# Arabidopsis thaliana CLPB4 (Chaperone protein ClpB4, mitochondrial)

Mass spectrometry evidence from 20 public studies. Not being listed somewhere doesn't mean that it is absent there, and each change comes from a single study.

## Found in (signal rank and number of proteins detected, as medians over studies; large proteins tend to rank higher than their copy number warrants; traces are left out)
* seedling (Arabidopsis thaliana with Actinacidiphila cocklensis); no. 550 of 2400 (1 study)
* seedling (Arabidopsis thaliana with Actinacidiphila bryophytorum); no. 610 of 2400 (1 study)
* cell suspension culture; no. 1400 of 4800 (1 study)
* seed; no. 2400 of 7800 (1 study)
* cultured cells; no. 1600 of 3500 (3 studies, 1200 to 3200)
* leaf; no. 1500 of 2800 (1 study)
* shoot; no. 2500 of 5200 (2 studies, 1500 to 3500)
* seedling; no. 2900 of 5800 (5 studies, 570 to 3700)
* mature pollen; no. 2300 of 3700 (1 study)
* root; no. 4400 of 7800 (2 studies, 3800 to 5100)
* whole plant; no. 4800 of 8500 (2 studies, 2800 to 6900)

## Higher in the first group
* ciaf1-1 mutant vs wild type Col-0, in leaves of mature rosette of Arabidopsis thaliana: 1.6x (n=2)
* 10 mM KNO3 vs 1 mM KNO3, in Col-0 wild type, in roots of 11-day-old Arabidopsis thaliana seedlings: 2.2x (n=4)
* imbibed (48 h) vs after-ripened seeds, monosomal fraction, in seeds of Arabidopsis thaliana accession Cvi-0: 1.7x (n=3)
* Cvi-0 vs Col-0, imbibed seeds, monosomal fraction, in seeds of Arabidopsis thaliana accession Cvi-0 vs seeds of Arabidopsis thaliana accession Col-0: 5.8x (n=3)
* Cvi-0 vs Col-0, imbibed seeds, polysomal fraction, in seeds of Arabidopsis thaliana accession Cvi-0 vs seeds of Arabidopsis thaliana accession Col-0: 7.9x (n=3)
* carbon starvation vs control with carbon, in atg8 nine-gene mutant, in Arabidopsis thaliana plants: 2x (n=4)

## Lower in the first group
* nitrogen starvation vs control with nitrogen, in Arabidopsis thaliana Col-0 plants: 3x (n=4)
* nitrogen starvation vs control with nitrogen, in atg5 knockout, in Arabidopsis thaliana plants: 4.8x (n=4)
* nitrogen starvation vs control with nitrogen, in atg7 knockout, in Arabidopsis thaliana plants: 29x (n=4)
* nitrogen starvation vs control with nitrogen, in atg8 nine-gene mutant, in Arabidopsis thaliana plants: 2.3x (n=4)

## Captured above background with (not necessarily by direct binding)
* IMTACT affinity-purified vs crude mitochondrial fraction, flower buds, in mitochondria from flower buds of Arabidopsis thaliana expressing the IMTACT construct: 2.2x (n=4)
* MTF BirA mitochondrial pull-down vs wild-type control pull-down, in streptavidin pull-downs of mitochondria from Arabidopsis thaliana root cell cultures: 2.1x (n=3)
* mRACE pull-down of MTF-labelled mitochondria vs wild-type negative control, root cultures, in mRACE affinity purifications from Arabidopsis thaliana root cultures: 2.2x (n=3)